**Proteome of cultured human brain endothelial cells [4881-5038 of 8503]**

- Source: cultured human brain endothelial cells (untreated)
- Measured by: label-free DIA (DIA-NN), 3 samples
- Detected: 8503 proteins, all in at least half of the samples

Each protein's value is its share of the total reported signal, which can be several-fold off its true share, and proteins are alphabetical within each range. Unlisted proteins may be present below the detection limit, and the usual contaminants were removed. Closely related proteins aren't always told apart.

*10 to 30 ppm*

| Symbol | Protein id | Protein name |
| --- | --- | --- |
| ADGRL2 | O95490 | Adhesion G protein-coupled receptor L2 |
| AFAP1L1 | Q8TED9 | Actin filament-associated protein 1-like 1 |
| AGTPBP1 | Q9UPW5 | Cytosolic carboxypeptidase 1 |
| AMN1 | Q8IY45 | Protein AMN1 homolog |
| AP5M1 | Q9H0R1 | AP-5 complex subunit mu-1 |
| AQP1 | P29972 | Aquaporin-1 |
| ARHGEF6 | Q15052 | Rho guanine nucleotide exchange factor 6 |
| ARK2N | Q96B23 | Protein ARK2N |
| ARR3 | P36575 | Arrestin-C |
| ARRDC1 | Q8N5I2 | Arrestin domain-containing protein 1 |
| BECN1 | Q14457 | Beclin-1 |
| BRAT1 | Q6PJG6 | Integrator complex assembly factor BRAT1 |
| BRI3BP | Q8WY22 | BRI3-binding protein |
| C1orf50 | Q9BV19 | Uncharacterized protein C1orf50 |
| CANT1 | Q8WVQ1 | Soluble calcium-activated nucleotidase 1 |
| CARD11 | Q9BXL7 | Caspase recruitment domain-containing protein 11 |
| CARD16 | Q5EG05 | Caspase recruitment domain-containing protein 16 |
| CARD6 | Q9BX69 | Caspase recruitment domain-containing protein 6 |
| CASP10 | Q92851 | Caspase-10 |
| CASP8 | Q14790 | Caspase-8 |
| CCPG1 | Q9ULG6 | Cell cycle progression protein 1 |
| CD40 | P25942 | Tumor necrosis factor receptor superfamily member 5 |
| CDC26 | Q8NHZ8 | Anaphase-promoting complex subunit CDC26 |
| CDKAL1 | Q5VV42 | Threonylcarbamoyladenosine tRNA methylthiotransferase |
| CEP170B | Q9Y4F5 | Centrosomal protein of 170 kDa protein B |
| CERS5 | Q8N5B7 | Ceramide synthase 5 |
| CHCHD6 | Q9BRQ6 | MICOS complex subunit MIC25 |
| CHM | P24386 | Rab proteins geranylgeranyltransferase component A 1 |
| CNOT6L | Q96LI5 | CCR4-NOT transcription complex subunit 6-like |
| CRLF3 | Q8IUI8 | Cytokine receptor-like factor 3 |
| CSNK1G1 | Q9HCP0 | Casein kinase I isoform gamma-1 |
| CTDSPL2 | Q05D32 | CTD small phosphatase-like protein 2 |
| CTSO | P43234 | Cathepsin O |
| CYBRD1 | Q53TN4 | Plasma membrane ascorbate-dependent reductase CYBRD1 |
| DAPK1 | P53355 | Death-associated protein kinase 1 |
| DENND6A | Q8IWF6 | Protein DENND6A |
| DHRS7B | Q6IAN0 | Dehydrogenase/reductase SDR family member 7B |
| DNAJB14 | Q8TBM8 | DnaJ homolog subfamily B member 14 |
| DNAJC5 | Q9H3Z4 | DnaJ homolog subfamily C member 5 |
| DNTTIP1 | Q9H147 | Deoxynucleotidyltransferase terminal-interacting protein 1 |
| DPAGT1 | Q9H3H5 | UDP-N-acetylglucosamine--dolichyl-phosphate N-acetylglucosaminephosphotransferase |
| DVL2 | O14641 | Segment polarity protein dishevelled homolog DVL-2 |
| DYM | Q7RTS9 | Dymeclin |
| DYNLL2 | Q96FJ2 | Dynein light chain 2, cytoplasmic |
| E2F4 | Q16254 | Transcription factor E2F4 |
| ELMOD2 | Q8IZ81 | ELMO domain-containing protein 2 |
| EPB41L1 | Q9H4G0 | Band 4.1-like protein 1 |
| ERCC3 | P19447 | General transcription and DNA repair factor IIH helicase/translocase subunit XPB |
| ERCC5 | P28715 | DNA excision repair protein ERCC-5 |
| EVI5 | O60447 | Ecotropic viral integration site 5 protein homolog |
| FARP1 | Q9Y4F1 | FERM, ARHGEF and pleckstrin domain-containing protein 1 |
| FOXP1 | Q9H334 | Forkhead box protein P1 |
| FTSJ1 | Q9UET6 | tRNA (cytidine(32)/guanosine(34)-2'-O)-methyltransferase |
| FZD6 | O60353 | Frizzled-6 |
| GABPB1 | Q06547 | GA-binding protein subunit beta-1 |
| GDPD5 | Q8WTR4 | Glycerophosphodiester phosphodiesterase domain-containing protein 5 |
| GEMIN2 | O14893 | Gem-associated protein 2 |
| GEMIN6 | Q8WXD5 | Gem-associated protein 6 |
| GFER | P55789 | FAD-linked sulfhydryl oxidase ALR |
| HLTF | Q14527 | Helicase-like transcription factor |
| HSPA2 | P54652 | Heat shock-related 70 kDa protein 2 |
| HTATIP2 | Q9BUP3 | Protein HTATIP2 |
| IMPACT | Q9P2X3 | Protein IMPACT |
| INTS7 | Q9NVH2 | Integrator complex subunit 7 |
| KIF23 | Q02241 | Kinesin-like protein KIF23 |
| KIF4A | O95239 | Chromosome-associated kinesin KIF4A |
| KIFAP3 | Q92845 | Kinesin-associated protein 3 |
| KNTC1 | P50748 | Kinetochore-associated protein 1 |
| KRT8 | P05787 | Keratin, type II cytoskeletal 8 |
| LAGE3 | Q14657 | EKC/KEOPS complex subunit LAGE3 |
| LNPK | Q9C0E8 | Endoplasmic reticulum junction formation protein lunapark |
| LTBP3 | Q9NS15 | Latent-transforming growth factor beta-binding protein 3 |
| LZTFL1 | Q9NQ48 | Leucine zipper transcription factor-like protein 1 |
| MAN1B1 | Q9UKM7 | Endoplasmic reticulum mannosyl-oligosaccharide 1,2-alpha-mannosidase |
| MAP7D3 | Q8IWC1 | MAP7 domain-containing protein 3 |
| MBNL2 | Q5VZF2 | Muscleblind-like protein 2 |
| MED10 | Q9BTT4 | Mediator of RNA polymerase II transcription subunit 10 |
| MEX3D | Q86XN8 | RNA-binding protein MEX3D |
| MLH1 | P40692 | DNA mismatch repair protein Mlh1 |
| MPDZ | O75970 | Multiple PDZ domain protein |
| MPV17 | P39210 | Mitochondrial inner membrane protein Mpv17 |
| MTA3 | Q9BTC8 | Metastasis-associated protein MTA3 |
| MTMR10 | Q9NXD2 | Myotubularin-related protein 10 |
| MVK | Q03426 | Mevalonate kinase |
| MXRA7 | P84157 | Matrix-remodeling-associated protein 7 |
| MYO18A | Q92614 | Unconventional myosin-XVIIIa |
| NAA16 | Q6N069 | N-alpha-acetyltransferase 16, NatA auxiliary subunit |
| NIF3L1 | Q9GZT8 | NIF3-like protein 1 |
| NOA1 | Q8NC60 | Nitric oxide-associated protein 1 |
| ORC3 | Q9UBD5 | Origin recognition complex subunit 3 |
| OXSM | Q9NWU1 | 3-oxoacyl-[acyl-carrier-protein] synthase, mitochondrial |
| PALD1 | Q9ULE6 | Paladin |
| PCDHGA12/PCDHGC3/PCDHGB4/… | O60330 | Protocadherin gamma-A12 |
| PCYOX1L | Q8NBM8 | Prenylcysteine oxidase 1-like |
| PHACTR4 | Q8IZ21 | Phosphatase and actin regulator 4 |
| PHF23 | Q9BUL5 | PHD finger protein 23 |
| PIK3CA | P42336 | Phosphatidylinositol 4,5-bisphosphate 3-kinase catalytic subunit alpha isoform |
| PLAU | P00749 | Urokinase-type plasminogen activator |
| PLCG2 | P16885 | 1-phosphatidylinositol 4,5-bisphosphate phosphodiesterase gamma-2 |
| POLD3 | Q15054 | DNA polymerase delta subunit 3 |
| POLR3F | Q9H1D9 | DNA-directed RNA polymerase III subunit RPC6 |
| PPP1R16B | Q96T49 | Protein phosphatase 1 regulatory inhibitor subunit 16B |
| PPP4R3A | Q6IN85 | Serine/threonine-protein phosphatase 4 regulatory subunit 3A |
| PRKD3 | O94806 | Serine/threonine-protein kinase D3 |
| PSMG4 | Q5JS54 | Proteasome assembly chaperone 4 |
| PTGR3 | Q8N4Q0 | Prostaglandin reductase 3 |
| PUM2 | Q8TB72 | Pumilio homolog 2 |
| RANBP10 | Q6VN20 | Ran-binding protein 10 |
| RBMS3 | Q6XE24 | RNA-binding motif, single-stranded-interacting protein 3 |
| RCC1L | Q96I51 | RCC1-like G exchanging factor-like protein |
| RFX1 | P22670 | MHC class II regulatory factor RFX1 |
| RIN3 | Q8TB24 | Ras and Rab interactor 3 |
| RINT1 | Q6NUQ1 | RAD50-interacting protein 1 |
| RIOK3 | O14730 | Serine/threonine-protein kinase RIO3 |
| RPAP1 | Q9BWH6 | RNA polymerase II-associated protein 1 |
| RPP21 | Q9H633 | Ribonuclease P protein subunit p21 |
| SAMD1 | Q6SPF0 | Sterile alpha motif domain-containing protein 1 |
| SBF2 | Q86WG5 | Myotubularin-related protein 13 |
| SEC14L1 | Q92503 | SEC14-like protein 1 |
| SFSWAP | Q12872 | Splicing factor, suppressor of white-apricot homolog |
| SFT2D3 | Q587I9 | Vesicle transport protein SFT2C |
| SLC27A1 | Q6PCB7 | Long-chain fatty acid transport protein 1 |
| SMARCD1 | Q96GM5 | SWI/SNF-related matrix-associated actin-dependent regulator of chromatin subfamily D member 1 |
| SMURF2 | Q9HAU4 | E3 ubiquitin-protein ligase SMURF2 |
| SRPX2 | O60687 | Sushi repeat-containing protein SRPX2 |
| SRXN1 | Q9BYN0 | Sulfiredoxin-1 |
| STC1 | P52823 | Stanniocalcin-1 |
| STX16 | O14662 | Syntaxin-16 |
| SUGP1 | Q8IWZ8 | SURP and G-patch domain-containing protein 1 |
| SYVN1 | Q86TM6 | E3 ubiquitin-protein ligase synoviolin |
| TAB1 | Q15750 | TGF-beta-activated kinase 1 and MAP3K7-binding protein 1 |
| TAOK1 | Q7L7X3 | Serine/threonine-protein kinase TAO1 |
| TAP2 | Q03519 | Antigen peptide transporter 2 |
| TBC1D2B | Q9UPU7 | TBC1 domain family member 2B |
| TBP | P20226 | TATA-box-binding protein |
| TEX30 | Q5JUR7 | Testis-expressed protein 30 |
| TIMM29 | Q9BSF4 | Mitochondrial import inner membrane translocase subunit Tim29 |
| TIMP1 | P01033 | Metalloproteinase inhibitor 1 |
| TMEM231 | Q9H6L2 | Transmembrane protein 231 |
| TPST2 | O60704 | Protein-tyrosine sulfotransferase 2 |
| TRAF6 | Q9Y4K3 | TNF receptor-associated factor 6 |
| TRAPPC11 | Q7Z392 | Trafficking protein particle complex subunit 11 |
| TRIM65 | Q6PJ69 | E3 ubiquitin-protein ligase TRIM65 |
| TSC22D2 | O75157 | TSC22 domain family protein 2 |
| TSEN34 | Q9BSV6 | tRNA-splicing endonuclease subunit Sen34 |
| TSR2 | Q969E8 | Pre-rRNA-processing protein TSR2 homolog |
| UBIAD1 | Q9Y5Z9 | UbiA prenyltransferase domain-containing protein 1 |
| UGGT2 | Q9NYU1 | UDP-glucose:glycoprotein glucosyltransferase 2 |
| UPF3B | Q9BZI7 | Regulator of nonsense transcripts 3B |
| USP12/USP46 | O75317 | Ubiquitin carboxyl-terminal hydrolase 12 |
| USP28 | Q96RU2 | Ubiquitin carboxyl-terminal hydrolase 28 |
| UTP25 | Q68CQ4 | U3 small nucleolar RNA-associated protein 25 homolog |
| WDFY3 | Q8IZQ1 | WD repeat and FYVE domain-containing protein 3 |
| WDR55 | Q9H6Y2 | WD repeat-containing protein 55 |
| WIPI2 | Q9Y4P8 | WD repeat domain phosphoinositide-interacting protein 2 |
| XIAP | P98170 | E3 ubiquitin-protein ligase XIAP |
| ZFAND2B | Q8WV99 | AN1-type zinc finger protein 2B |
| ZNF148 | Q9UQR1 | Zinc finger protein 148 |